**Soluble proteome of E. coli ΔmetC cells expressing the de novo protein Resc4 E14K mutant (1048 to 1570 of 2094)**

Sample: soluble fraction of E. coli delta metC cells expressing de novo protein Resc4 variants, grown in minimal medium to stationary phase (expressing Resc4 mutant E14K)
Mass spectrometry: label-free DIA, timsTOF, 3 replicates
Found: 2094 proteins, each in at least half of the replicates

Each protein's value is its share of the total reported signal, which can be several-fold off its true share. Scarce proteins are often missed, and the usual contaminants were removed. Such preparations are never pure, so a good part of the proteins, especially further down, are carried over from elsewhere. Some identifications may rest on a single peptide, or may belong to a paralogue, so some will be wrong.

rpsU	95 ppm
ynfD	94 ppm
zur	94 ppm
ubiD	94 ppm
thiS	94 ppm
pncA	94 ppm
cobB	94 ppm
rpmA	94 ppm
nlpD	94 ppm
arsC	93 ppm
ycjG	93 ppm
cca	93 ppm
tcdA	93 ppm
zapG	93 ppm
yecM	93 ppm
ybgC	93 ppm
hdeB	92 ppm
tamB	92 ppm
ompF	91 ppm
cmoA	91 ppm
nudC	91 ppm
dsdA	91 ppm
glgX	91 ppm
bfr	90 ppm
purK	90 ppm
mukE	90 ppm
ansB	90 ppm
yjbJ	89 ppm
truD	88 ppm
yajG	88 ppm
ycaK	88 ppm
yoaC	88 ppm
dgt	88 ppm
yfeX	88 ppm
cnu	88 ppm
nagZ	88 ppm
lpxB	88 ppm
mscL	88 ppm
rpoE	87 ppm
trmL	87 ppm
rimO	87 ppm
yicS	87 ppm
rcnB	86 ppm
dsbG	86 ppm
tmk	86 ppm
spoT	86 ppm
bolA	86 ppm
hrpA	86 ppm
yhbW	86 ppm
queC	86 ppm
msrP	86 ppm
ydfZ	86 ppm
flu	86 ppm
tdcE	86 ppm
prfA	86 ppm
nanR	85 ppm
diaA	85 ppm
tldD	85 ppm
rsmD	84 ppm
sufA	84 ppm
yjiA	84 ppm
aspA	84 ppm
ybhB	83 ppm
sspB	83 ppm
slyB	83 ppm
alr	83 ppm
hsdM	83 ppm
glnG	83 ppm
ugpQ	83 ppm
ycfH	83 ppm
msbA	83 ppm
trmD	82 ppm
ynjB	82 ppm
yniA	82 ppm
rlmA	82 ppm
pcnB	82 ppm
gldA	81 ppm
grxA	81 ppm
phoU	81 ppm
cnoX	81 ppm
rsmA	81 ppm
gadA	81 ppm
hipA	81 ppm
acs	80 ppm
rpiR	80 ppm
yciW	80 ppm
mprA	80 ppm
hemG	80 ppm
garR	79 ppm
fruK	79 ppm
yafC	79 ppm
yohF	79 ppm
ffh	78 ppm
lipB	78 ppm
bamC	78 ppm
ung	78 ppm
rlmJ	77 ppm
ubiE	77 ppm
galK	77 ppm
mutS	77 ppm
miaB	77 ppm
glnD	77 ppm
yjjX	77 ppm
yihI	77 ppm
hflC	76 ppm
uspD	76 ppm
rhlE	76 ppm
nuoF	76 ppm
mog	76 ppm
radA	76 ppm
glnE	76 ppm
spy	76 ppm
yciE	76 ppm
yhdE	75 ppm
bioH	75 ppm
fiu	75 ppm
yfgM	75 ppm
rlmE	75 ppm
trmO	75 ppm
uxuB	75 ppm
rfbC	75 ppm
ompT	74 ppm
ychN	74 ppm
galE	74 ppm
rbsK	74 ppm
dnaA	74 ppm
yqgF	73 ppm
malQ	73 ppm
ggt	73 ppm
ycgL	73 ppm
ftsA	73 ppm
parE	73 ppm
zapD	73 ppm
dusC	73 ppm
ubiG	72 ppm
evgA	72 ppm
cutA	72 ppm
mlaD	71 ppm
wecC	71 ppm
fimA	71 ppm
nrdE	71 ppm
yeaE	71 ppm
yjaG	71 ppm
ampD	70 ppm
gmhB	70 ppm
priA	70 ppm
pal	70 ppm
ychJ	70 ppm
rpoN	69 ppm
sbcB	69 ppm
speG	69 ppm
rclA	69 ppm
yebV	69 ppm
acrB	69 ppm
fetA	69 ppm
ycbB	69 ppm
yidC	68 ppm
minC	68 ppm
yacG	68 ppm
rlmH	67 ppm
malE	67 ppm
aroL	67 ppm
dacA	67 ppm
glpX	67 ppm
otsB	67 ppm
gloB	67 ppm
trxC	67 ppm
yigI	67 ppm
rlmF	67 ppm
yjfP	67 ppm
rlmG	67 ppm
ampC	67 ppm
argR	66 ppm
xseA	66 ppm
rimJ	66 ppm
glpR	66 ppm
rimL	66 ppm
ypeA	66 ppm
uvrY	66 ppm
nuoG	66 ppm
dxs	65 ppm
mnmG	65 ppm
gcd	65 ppm
deoR	65 ppm
fliC	65 ppm, seen in 2 of 3
dedD	65 ppm
tsaD	65 ppm
ybbA	64 ppm
pstS	64 ppm
zipA	64 ppm
dkgB	64 ppm
iscX	64 ppm
yaiI	63 ppm
corA	63 ppm
relB	63 ppm
yhcN	63 ppm
plsX	63 ppm
glsA2	63 ppm
yigB	63 ppm
nsrR	63 ppm
letB	63 ppm
yciH	63 ppm
fruB	62 ppm
ygjR	62 ppm
rluF	62 ppm
ruvB	62 ppm
chaB	62 ppm
ydcL	62 ppm
ugd	61 ppm
oppB	61 ppm
ydcI	61 ppm
gppA	61 ppm
murG	61 ppm
secG	61 ppm
yciZ	61 ppm
ycgB	61 ppm
alaA	61 ppm
roxA	61 ppm
zapE	61 ppm
lasT	60 ppm
sad	60 ppm
rsmI	60 ppm
ybiV	60 ppm
ybjD	60 ppm
csdA	60 ppm
nanM	60 ppm
ybhK	59 ppm
cytR	59 ppm
secY	59 ppm
yedF	59 ppm
yaiL	59 ppm
pflA	59 ppm
frdA	58 ppm
nuoB	58 ppm
hflD	58 ppm
panZ	58 ppm
lpxC	58 ppm
ybjT	58 ppm
edd	58 ppm
amyA	58 ppm
plsB	58 ppm
folM	57 ppm
yqiA	57 ppm
coaE	57 ppm
cmoB	57 ppm
wecE	57 ppm
ydhQ	57 ppm
ucpA	57 ppm
gutQ	57 ppm
hflX	57 ppm
sseB	57 ppm
gatD	57 ppm
livF	57 ppm
dnaC	57 ppm
racR	56 ppm
appA	56 ppm
sapA	56 ppm
pabC	56 ppm
rbsD	56 ppm
ubiC	56 ppm
epd	56 ppm
cra	56 ppm
cueO	56 ppm
folC	56 ppm
tauD	56 ppm
amiC	55 ppm
mmuP	55 ppm
dicA	55 ppm
ispF	55 ppm
coaD	55 ppm
nagK	55 ppm
ptsG	55 ppm
tsaB	55 ppm
yieP	55 ppm
rnd	54 ppm
cyaA	54 ppm
uvrC	54 ppm
cedA	54 ppm
cobT	54 ppm
tusA	54 ppm, seen in 2 of 3
bioF	54 ppm
bamD	54 ppm
ispE	53 ppm
mrcB	53 ppm
gcvA	53 ppm
slmA	53 ppm
cyaY	53 ppm
potA	53 ppm
greB	53 ppm
ttcA	53 ppm
dacB	53 ppm
ydcR	53 ppm
alsB	53 ppm
arcB	53 ppm
yejA	52 ppm
ydbK	52 ppm
yecF	52 ppm
ydiJ	52 ppm
lptB	52 ppm
mgtA	52 ppm
ogt	52 ppm
paaY	52 ppm
yahJ	52 ppm
puuD	51 ppm
smrB	51 ppm
yeiE	51 ppm
rsxG	51 ppm
pmrD	51 ppm
ybjI	51 ppm
yegU	51 ppm
era	51 ppm
rpmB	51 ppm, seen in 2 of 3
csdE	51 ppm
fdhD	51 ppm
thiH	51 ppm, seen in 2 of 3
ompX	51 ppm
cpdA	50 ppm
entD	50 ppm
putA	50 ppm
atpC	50 ppm
fabZ	50 ppm
pdxA	50 ppm
yagU	50 ppm
gph	50 ppm
rlmN	50 ppm
ulaR	49 ppm
mukF	49 ppm
yiaJ	49 ppm
selO	49 ppm
cysA	49 ppm
cbpA	49 ppm
dnaE	49 ppm
yiaF	49 ppm
pdxY	49 ppm
puuR	49 ppm
insJ	49 ppm, seen in 2 of 3
ftsN	48 ppm
mhpE	48 ppm
ypdB	48 ppm
gudD	48 ppm
nudI	48 ppm, seen in 2 of 3
nudJ	48 ppm
rssB	48 ppm
mazF	48 ppm
miaA	48 ppm
cydB	48 ppm
aldB	47 ppm
fis	47 ppm, seen in 2 of 3
cfa	47 ppm
ykfB	47 ppm
gloC	47 ppm
ampH	46 ppm
trpR	46 ppm
hemX	46 ppm
exoX	46 ppm
rnt	46 ppm
ybhC	46 ppm
truA	46 ppm
recC	45 ppm
lpoA	45 ppm
murI	45 ppm
ravA	45 ppm
mazG	45 ppm
ybjS	44 ppm
exuR	44 ppm
mrr	44 ppm
yjdJ	44 ppm
rlpA	44 ppm
sdhB	44 ppm
rffG	44 ppm
slyX	44 ppm
wbbI	44 ppm
phoB	44 ppm
envC	44 ppm
ybaA	44 ppm
lolD	44 ppm
moaA	43 ppm
rsmF	43 ppm
rssA	43 ppm
csqR	43 ppm
fdhE	43 ppm
ptrB	43 ppm
rnhA	43 ppm
mobA	43 ppm
recR	43 ppm
ebgR	43 ppm
pyrD	43 ppm
sstT	43 ppm
kgtP	43 ppm
yiiQ	43 ppm
apaH	43 ppm
gsiA	43 ppm
relA	43 ppm
aceK	43 ppm
iap	42 ppm
gatB	42 ppm
cpxP	42 ppm
norV	42 ppm, seen in 2 of 3
yacL	42 ppm
uxaC	42 ppm
sppA	42 ppm
hemD	42 ppm
folK	42 ppm
ybhA	41 ppm
ispH	41 ppm
glnL	41 ppm
nfi	41 ppm
gntR	41 ppm
epmA	41 ppm
helD	41 ppm
cycA	41 ppm
wecB	41 ppm
ghxP	41 ppm
fadM	40 ppm
eutC	40 ppm
ybjP	40 ppm
dxr	40 ppm
mltG	40 ppm, seen in 2 of 3
cvrA	40 ppm
yggL	39 ppm
ytfE	39 ppm, seen in 2 of 3
htpX	39 ppm
rfaH	39 ppm
yhbP	39 ppm
ydbL	39 ppm
yaeQ	39 ppm
glnQ	39 ppm
rsfS	39 ppm
rbn	39 ppm
menD	39 ppm
holE	39 ppm, seen in 2 of 3
ratB	39 ppm
yqjC	38 ppm, seen in 2 of 3
exbB	38 ppm
prlF	38 ppm
dnaG	38 ppm
ymgD	38 ppm
fldB	38 ppm
yfgJ	38 ppm
relE	38 ppm
sohB	38 ppm
yacC	38 ppm
lpoB	38 ppm
thpR	38 ppm
nadD	37 ppm
yhjG	37 ppm
nanE	37 ppm
yggU	37 ppm
iadA	37 ppm
frlR	37 ppm
xylB	37 ppm
eutB	37 ppm
ggaR	37 ppm
ydfK/ynaE	37 ppm
yicH	37 ppm
rimK	37 ppm
nfo	37 ppm
ldcC	37 ppm
pabB	37 ppm
ispD	37 ppm
nuoE	36 ppm
uxuR	36 ppm
aaeR	36 ppm
nanY	36 ppm
lacZ	36 ppm, seen in 2 of 3
mlaB	36 ppm
hemY	36 ppm
ubiX	36 ppm
tatD	36 ppm
rdsA	36 ppm
lepB	36 ppm
frc	36 ppm
lrhA	36 ppm
cbl	36 ppm
znuC	35 ppm
acrR	35 ppm
yjjG	35 ppm
galR	35 ppm
mlaA	35 ppm
pspF	35 ppm
ydfI	35 ppm
srkA	35 ppm
mdoB	35 ppm, seen in 2 of 3
zntB	35 ppm
hemN	35 ppm
arnA	35 ppm
putP	35 ppm
malI	35 ppm
cyoB	35 ppm
mlc	35 ppm
mobB	35 ppm
lsrF	35 ppm
kdpE	35 ppm
yadG	35 ppm
nudG	35 ppm
nuoI	34 ppm
gltL	34 ppm
potG	34 ppm
basR	34 ppm
yeiR	34 ppm
yfeD	34 ppm, seen in 2 of 3
ybcL	34 ppm
pcm	34 ppm
metI	34 ppm
yraR	34 ppm
aidB	34 ppm
nemA	34 ppm
nhoA	34 ppm
feoB	34 ppm, seen in 2 of 3
tadA	33 ppm
cecR	33 ppm
cobU	33 ppm
tusE	33 ppm
puuE	33 ppm
pitA	33 ppm
patA	33 ppm
birA	33 ppm
queE	33 ppm
comR	33 ppm
fimH	33 ppm
trmH	33 ppm
glsA1	33 ppm
nrdD	33 ppm